**Calcium-binding protein CML24 (CML24) in Arabidopsis thaliana**

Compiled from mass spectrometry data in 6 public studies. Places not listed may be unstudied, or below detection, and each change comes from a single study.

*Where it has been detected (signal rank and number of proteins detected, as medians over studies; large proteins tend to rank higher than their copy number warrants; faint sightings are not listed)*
  cell suspension culture  #1700 of 4800 (1 study)
  cultured cells  #1700 of 3500 (1 study)
  seedling  #3200 of 5000 (3 studies, 2100 to 3900)
  whole plant  #5800 of 10000 (1 study)

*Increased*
  phosphite vs phosphate-starved — Arabidopsis thaliana suspension cell cultures — 2.2-fold (n=4)

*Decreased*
  48 h white light vs 0 h (etiolated) — whole seedlings of Arabidopsis thaliana Col-0 grown 3 days in the dark — 3.4-fold (n=3)
  72 h white light vs 0 h (etiolated) — whole seedlings of Arabidopsis thaliana Col-0 grown 3 days in the dark — 5.4-fold (n=3)
  96 h white light vs 0 h (etiolated) — whole seedlings of Arabidopsis thaliana Col-0 grown 3 days in the dark — 5.4-fold (n=3)